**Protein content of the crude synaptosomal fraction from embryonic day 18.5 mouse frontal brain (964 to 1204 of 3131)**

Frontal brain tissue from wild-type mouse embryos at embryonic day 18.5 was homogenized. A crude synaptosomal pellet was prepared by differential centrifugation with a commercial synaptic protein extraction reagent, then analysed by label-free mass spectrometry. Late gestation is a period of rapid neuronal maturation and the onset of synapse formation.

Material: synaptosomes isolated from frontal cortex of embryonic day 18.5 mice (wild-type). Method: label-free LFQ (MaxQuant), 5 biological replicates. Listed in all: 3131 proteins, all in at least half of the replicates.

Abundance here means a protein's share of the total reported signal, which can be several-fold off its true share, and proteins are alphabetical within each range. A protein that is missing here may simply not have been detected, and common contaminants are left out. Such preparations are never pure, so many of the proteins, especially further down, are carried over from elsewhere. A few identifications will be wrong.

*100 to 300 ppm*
gene,protein_name,usual_location
Abcd3,ATP-binding cassette sub-family D member 3,peroxisome
Abi2,Abl interactor 2,cell projection and lamellipodium
Abracl,Costars family protein ABRACL,
Acaca,Acetyl-CoA carboxylase 1,cytoplasm and cytosol
Acadl,"Long-chain specific acyl-CoA dehydrogenase, mitochondrial",mitochondrion
Acadsb,"Short/branched chain specific acyl-CoA dehydrogenase, mitochondrial",mitochondrion
Aco1,Cytoplasmic aconitate hydratase,cytoplasm and cytosol
Acsl3,Fatty acid CoA ligase Acsl3,mitochondrion and peroxisome
Actn4,Alpha-actinin-4,nucleus and cytoplasm
Actr1b,Beta-centractin,cytoplasm and cytoskeleton
Adgrl1,Adhesion G protein-coupled receptor L1,cell membrane and cell projection
Adprh,ADP-ribosylhydrolase ARH1,
Agap3,"Arf-GAP with GTPase, ANK repeat and PH domain-containing protein 3",cytoplasm
Ak1,Adenylate kinase isoenzyme 1,cytoplasm
Akap1,"A-kinase anchor protein 1, mitochondrial",mitochondrion and endoplasmic reticulum
Aldh1l2,Mitochondrial 10-formyltetrahydrofolate dehydrogenase,mitochondrion
Aldh6a1,"Methylmalonate-semialdehyde/malonate-semialdehyde dehydrogenase [acylating], mitochondrial",mitochondrion
Anxa5,Annexin A5,
Ap3d1,AP-3 complex subunit delta-1,cytoplasm and Golgi
Apex1,DNA repair nuclease/redox regulator APEX1,nucleus and nucleolus
Apool,MICOS complex subunit Mic27,mitochondrion
App,Amyloid-beta precursor protein,cell membrane and membrane
Aprt,Adenine phosphoribosyltransferase,cytoplasm
Arcn1,Coatomer subunit delta,cytoplasm and Golgi
Arpc5l,Actin-related protein 2/3 complex subunit 5-like protein,cytoplasm and cytoskeleton
Atp6v0c,V-type proton ATPase 16 kDa proteolipid subunit c,cytoplasmic vesicle and clathrin-coated vesicle membrane
Atp6v0d1,V-type proton ATPase subunit d 1,membrane and lysosome
Atxn2l,Ataxin-2-like protein,membrane and cytoplasm
Bcl2l13,Bcl-2-like protein 13,mitochondrion
Brox,BRO1 domain-containing protein BROX,nucleus
Bub3,Mitotic checkpoint protein BUB3,nucleus and chromosome
Bzw1,eIF5-mimic protein 2,
Cacna2d1,Voltage-dependent calcium channel subunit alpha-2/delta-1,membrane and cell membrane
Cad,Multifunctional protein CAD,cytoplasm and nucleus
Cadm1,Cell adhesion molecule 1,cell membrane and synaptic cell membrane
Camk2a,Calcium/calmodulin-dependent protein kinase type II subunit alpha,cytoplasm and synapse
Ccar2,Cell cycle and apoptosis regulator protein 2,nucleus and cytoplasm
Ccdc88a,Girdin,cell membrane and cytoplasm
Cdc37,Hsp90 co-chaperone Cdc37,cytoplasm
Cdc42ep4,Cdc42 effector protein 4,endomembrane system and cytoplasm
Cisd2,CDGSH iron-sulfur domain-containing protein 2,endoplasmic reticulum and mitochondrion
Clasp2,CLIP-associating protein 2,cytoplasm and cytoskeleton
Clptm1,Putative lipid scramblase CLPTM1,membrane
Cnbp,CCHC-type zinc finger nucleic acid binding protein,nucleus and cytoplasm
Cnot1,CCR4-NOT transcription complex subunit 1,cytoplasm and p-body
Copb2,Coatomer subunit beta',cytoplasm and cytosol
Copg1,Coatomer subunit gamma-1,cytoplasm and cytosol
Cops3,COP9 signalosome complex subunit 3,cytoplasm and nucleus
Cpsf6,Cleavage and polyadenylation specificity factor subunit 6,nucleus and nucleoplasm
Crk,Adapter molecule crk,cytoplasm and cell membrane
Csnk1e,Casein kinase I isoform epsilon,cytoplasm and nucleus
Csrp2,Cysteine and glycine-rich protein 2,nucleus
Ctnnd2,Catenin delta-2,nucleus and cell junction
Dbn1,Drebrin,cytoplasm and cell projection
Dbnl,Drebrin-like protein,cytoplasm and cytoskeleton
Dctn4,Dynactin subunit 4,cytoplasm and cytoskeleton
Decr1,"2,4-dienoyl-CoA reductase [(3E)-enoyl-CoA-producing], mitochondrial",mitochondrion
Dhx9,ATP-dependent RNA helicase A,nucleus and nucleoplasm
Dnm3,Dynamin-3,cytoplasm and cytoskeleton
Dpp3,Dipeptidyl peptidase 3,cytoplasm and cytosol
Eci2,Enoyl-CoA delta isomerase 2,mitochondrion and peroxisome
Eif3d,Eukaryotic translation initiation factor 3 subunit D,cytoplasm
Eif3f,Eukaryotic translation initiation factor 3 subunit F,cytoplasm
Eif3h,Eukaryotic translation initiation factor 3 subunit H,cytoplasm
Eif3l,Eukaryotic translation initiation factor 3 subunit L,cytoplasm
Emd,Emerin,nucleus
Enah,Protein enabled homolog,cytoplasm and cytoskeleton
Epm2aip1,EPM2A-interacting protein 1,endoplasmic reticulum
Erc1,ELKS/Rab6-interacting/CAST family member 1,cytoplasm and cytoskeleton
Evl,Ena/VASP-like protein,cytoplasm and cytoskeleton
Fads1,Acyl-CoA (8-3)-desaturase,endoplasmic reticulum and mitochondrion
Fads2,Acyl-CoA 6-desaturase,endoplasmic reticulum
Faf2,FAS-associated factor 2,cytoplasm and lipid droplet
Fcgbp,Mucin-2,
Fdps,Farnesyl pyrophosphate synthase,cytoplasm
Fhl1,Four and a half LIM domains protein 1,cytoplasm and nucleus
Gabarapl2,Gamma-aminobutyric acid receptor-associated protein-like 2,cytoplasmic vesicle and autophagosome
Gatd1,Glutamine amidotransferase-like class 1 domain-containing protein 1,secreted and early endosome
Gnaz,Guanine nucleotide-binding protein G(z) subunit alpha,membrane
Golga2,Golgin subfamily A member 2,Golgi and endoplasmic reticulum
Gpd1l,Glycerol-3-phosphate dehydrogenase 1-like protein,cytoplasm
Gpsm1,G-protein-signaling modulator 1,cytoplasm and cytosol
Grb2,Growth factor receptor-bound protein 2,nucleus and cytoplasm
Gsk3a,Glycogen synthase kinase-3 alpha,
Gtf2i,General transcription factor II-I,cytoplasm and nucleus
Hars1,"Histidine--tRNA ligase, cytoplasmic",cytoplasm
Hcfc1,Host cell factor 1,nucleus and cytoplasm
Hdgf,Hepatoma-derived growth factor,nucleus and cytoplasm
Hdhd2,Haloacid dehalogenase-like hydrolase domain-containing protein 2,
Hdlbp,Vigilin,cytoplasm and nucleus
Hmox2,Heme oxygenase 2,microsome membrane and endoplasmic reticulum
Hnrnpdl,Heterogeneous nuclear ribonucleoprotein D-like,nucleus and cytoplasm
Hnrnph3,Heterogeneous nuclear ribonucleoprotein H3,
Hspa12a,Heat shock 70 kDa protein 12A,cytoplasm and nucleus
Iars1,"Isoleucine--tRNA ligase, cytoplasmic",cytoplasm and cytosol
Igsf8,Immunoglobulin superfamily member 8,cell membrane
Itpa,Inosine triphosphate pyrophosphatase,cytoplasm
Kif5b,Kinesin-1 heavy chain,cytoplasm and cytoskeleton
Kpna3,Importin subunit alpha-4,cytoplasm and nucleus
Kras,GTPase KRas,cell membrane and endomembrane system
Lancl2,LanC-like protein 2,nucleus and cytoplasm
Lgals1,Galectin-1,secreted and extracellular space
Lmtk3,Serine/threonine-protein kinase LMTK3,membrane and cell projection
Lpcat1,Lysophosphatidylcholine acyltransferase 1,endoplasmic reticulum and Golgi
Lrpap1,Alpha-2-macroglobulin receptor-associated protein,rough endoplasmic reticulum lumen and endoplasmic reticulum
Lrrc47,Leucine-rich repeat-containing protein 47,
Maoa,Amine oxidase [flavin-containing] A,mitochondrion
Map6,Microtubule-associated protein 6,cytoplasm and cytoskeleton
Map7d1,MAP7 domain-containing protein 1,cytoplasm and cytoskeleton
Mark1,Serine/threonine-protein kinase MARK1,cell membrane and cytoplasm
Mars1,"Methionine--tRNA ligase, cytoplasmic",cytoplasm and cytosol
Mex3a,Mex3 RNA binding family member A,
Mgst3,"Glutathione S-transferase 3, mitochondrial",mitochondrion
Mob4,MOB-like protein phocein,cytoplasm and perinuclear region
Myef2,Myelin expression factor 2,nucleus
Myo18a,Unconventional myosin-XVIIIa,Golgi and cytoplasm
Napg,Gamma-soluble NSF attachment protein,membrane and Golgi
Nars1,"Asparagine--tRNA ligase, cytoplasmic",cytoplasm
Nasp,Nuclear autoantigenic sperm protein,cytoplasm and nucleus
Ncam2,Neural cell adhesion molecule 2,cell membrane
Ncan,Neurocan core protein,secreted
Ncstn,Nicastrin,membrane and cytoplasmic vesicle membrane
Ndrg3,Protein NDRG3,
Ndufa5,NADH dehydrogenase [ubiquinone] 1 alpha subcomplex subunit 5,mitochondrion
Necap1,Adaptin ear-binding coat-associated protein 1,cytoplasmic vesicle and clathrin-coated vesicle membrane
Nedd4l,E3 ubiquitin-protein ligase NEDD4-like,cytoplasm and Golgi
Neo1,Neogenin,cell membrane
Nes,Nestin,
Nipsnap3b,Protein NipSnap homolog 3B,cytoplasm and cytosol
Nmral1,NmrA-like family domain-containing protein 1,cytoplasm and perinuclear region
Nova2,RNA-binding protein Nova-2,nucleus
Nras,GTPase NRas,cell membrane and Golgi
Nrcam,Neuronal cell adhesion molecule,cell membrane and cell projection
Nt5dc2,5'-nucleotidase domain containing 2,
Nudt21,Cleavage and polyadenylation specificity factor subunit 5,nucleus and cytoplasm
Ociad1,OCIA domain-containing protein 1,endosome
Oga,Protein O-GlcNAcase,cytoplasm and nucleus
Ogt,UDP-N-acetylglucosamine--peptide N-acetylglucosaminyltransferase 110 kDa subunit,cytoplasm and nucleus
Pabpc4,Polyadenylate-binding protein,
Pacs1,Phosphofurin acidic cluster sorting protein 1,Golgi
Pak1,Serine/threonine-protein kinase PAK 1,cytoplasm and cell junction
Pak2,Serine/threonine-protein kinase PAK 2,cytoplasm and nucleus
Parp1,Poly [ADP-ribose] polymerase 1,chromosome and nucleus
Pcna,Proliferating cell nuclear antigen,nucleus
Pdcd6,Programmed cell death protein 6,endoplasmic reticulum and cytoplasmic vesicle
Pdxp,Chronophin,cytoplasm and cytosol
Pfkm,"ATP-dependent 6-phosphofructokinase, muscle type",cytoplasm and cell projection
Pgam5,"Serine/threonine-protein phosphatase PGAM5, mitochondrial",mitochondrion
Pgap1,GPI inositol-deacylase,endoplasmic reticulum
Pld3,5'-3' exonuclease PLD3,endoplasmic reticulum and lysosome
Plgrkt,Plasminogen receptor (KT),cell membrane
Plpp3,Phospholipid phosphatase 3,cell membrane and basolateral cell membrane
Plxna3,Plexin-A3,cell membrane
Ppm1e,Protein phosphatase 1E,nucleus and cytoplasm
Ppme1,Protein phosphatase methylesterase 1,
Ppp1r9b,Neurabin-2,cytoplasm and cytoskeleton
Praf2,PRA1 family protein 2,endosome membrane
Prep,Prolyl endopeptidase,cytoplasm
Prrc2a,Protein PRRC2A,cytoplasm and nucleus
Prxl2a,Peroxiredoxin-like 2A,cytoplasm and secreted
Psip1,PC4 and SFRS1-interacting protein,nucleus
Psmc3,26S proteasome regulatory subunit 6A,cytoplasm and nucleus
Psmc5,26S proteasome regulatory subunit 8,cytoplasm and nucleus
Psmd12,26S proteasome non-ATPase regulatory subunit 12,
Psmd13,26S proteasome non-ATPase regulatory subunit 13,
Psmd7,26S proteasome non-ATPase regulatory subunit 7,
Ptbp1,Polypyrimidine tract-binding protein 1,nucleus
Ptges2,Prostaglandin E synthase 2,Golgi and nucleus
Pycr3,Pyrroline-5-carboxylate reductase 3,cytoplasm
Pym1,Partner of Y14 and mago,cytoplasm and nucleus
Qdpr,Dihydropteridine reductase,
Rab5b,Ras-related protein Rab-5B,cell membrane and early endosome membrane
Rab6a,Ras-related protein Rab-6A,Golgi and cytoplasmic vesicle
Rars1,"Arginine--tRNA ligase, cytoplasmic",cytoplasm and cytosol
Rbbp4,Histone-binding protein RBBP4,nucleus and chromosome
Rbp1,Retinol-binding protein 1,cytoplasm and lipid droplet
Rdh11,Retinol dehydrogenase 11,endoplasmic reticulum
Reep1,Receptor expression-enhancing protein 1,membrane and mitochondrion
Rgma,Repulsive guidance molecule A,cell membrane
Rheb,GTP-binding protein Rheb,endomembrane system and lysosome
Rrbp1,Ribosome-binding protein 1,endoplasmic reticulum
RTRAF,"RNA transcription, translation and transport factor protein",nucleus and cytoplasm
Ruvbl2,RuvB-like 2,nucleus and nucleoplasm
Samm50,Sorting and assembly machinery component 50 homolog,mitochondrion and cytoplasm
Sar1a,Small COPII coat GTPase SAR1A,endoplasmic reticulum and Golgi
Sarm1,NAD(+) hydrolase SARM1,cytoplasm and cell projection
Satb2/Satb1,DNA-binding protein SATB2,nucleus
Sccpdh,Saccharopine dehydrogenase-like oxidoreductase,
Scfd1,Sec1 family domain-containing protein 1,cytoplasm and endoplasmic reticulum
Sec13,Protein SEC13 homolog,cytoplasmic vesicle and copii-coated vesicle membrane
Sec24c,"SEC24 homolog C, COPII coat complex component",
Sec31a,Protein transport protein Sec31A,cytoplasm and cytoplasmic vesicle
Sf3a2,Splicing factor 3A subunit 2,nucleus
Sgpl1,Sphingosine-1-phosphate lyase 1,endoplasmic reticulum
Sh3bgrl3,SH3 domain-binding glutamic acid-rich-like protein 3,cytoplasm and cytosol
Sh3gl2,Endophilin-A1,cytoplasm and membrane
Sirpa,Tyrosine-protein phosphatase non-receptor type substrate 1,membrane
Slc8a1,Sodium/calcium exchanger 1,cell membrane
Smap1,Stromal membrane-associated protein 1,cell membrane
Snap29,Synaptosomal-associated protein 29,cytoplasm and Golgi
Snap91,Clathrin coat assembly protein AP180,cell membrane and membrane
Sncb,Beta-synuclein,cytoplasm
Snx1,Sorting nexin-1,endosome membrane and Golgi
Snx3,Sorting nexin-3,early endosome and cytoplasmic vesicle
Sort1,Sortilin,Golgi and endosome membrane
Specc1l,Cytospin-A,cytoplasm and cytoskeleton
Srm,Spermidine synthase,
Srsf5,Serine/arginine-rich splicing factor 5,nucleus
Srsf7,Serine/arginine-rich splicing factor 7,nucleus and cytoplasm
Ssbp1,"Single-stranded DNA-binding protein, mitochondrial",mitochondrion
Ssr4,Translocon-associated protein subunit delta,endoplasmic reticulum
Stam,Signal transducing adapter molecule 1,cytoplasm and early endosome membrane
Stmn3,Stathmin-3,Golgi and cell projection
Sugt1,Protein SGT1 homolog,cytoplasm and nucleus
Tdrkh,Tudor and KH domain-containing protein,cytoplasm and mitochondrion
Tfg,TFG protein,
Tm9sf4,Transmembrane 9 superfamily member 4,membrane and Golgi
Tmem165,Putative divalent cation/proton antiporter TMEM165,Golgi
Tmem43,Transmembrane protein 43,endoplasmic reticulum and nucleus
Tmsb10,Thymosin beta-10,cytoplasm and cytoskeleton
Tmx4,Thioredoxin-related transmembrane protein 4,nucleus and endoplasmic reticulum
Trap1,"Heat shock protein 75 kDa, mitochondrial",mitochondrion
Trim67,Tripartite motif-containing protein 67,cytoplasm and cytoskeleton
Tsfm,"Elongation factor Ts, mitochondrial",mitochondrion
Tsg101,Tumor susceptibility gene 101 protein,cytoplasm and early endosome membrane
Ttn,Titin,cytoplasm and nucleus
Ttr,Transthyretin,secreted
Txndc12,Thioredoxin domain-containing protein 12,endoplasmic reticulum
Uba2,SUMO-activating enzyme subunit 2,cytoplasm and nucleus
Ubap2,Ubiquitin-associated protein 2,nucleus and chromosome
Ube2n,Ubiquitin-conjugating enzyme E2 N,nucleus and cytoplasm
Ubxn1,UBX domain-containing protein 1,cytoplasm
Uggt1,UDP-glucose:glycoprotein glucosyltransferase 1,endoplasmic reticulum
Uqcrh,"Cytochrome b-c1 complex subunit 6, mitochondrial",mitochondrion
Vps28,Vacuolar protein sorting-associated protein 28 homolog,cell membrane and late endosome membrane
Wdr37,WD repeat-containing protein 37,cytoplasm and nucleus
Wnk2,Serine/threonine-protein kinase WNK2,cytoplasm and cell membrane
Ybx3,Y-box-binding protein 3,cytoplasm and nucleus
Zc2hc1a,Zinc finger C2HC domain-containing protein 1A,
Zc3h15,Zinc finger CCCH domain-containing protein 15,cytoplasm and nucleus
Znf207,BUB3-interacting and GLEBS motif-containing protein ZNF207,nucleus and chromosome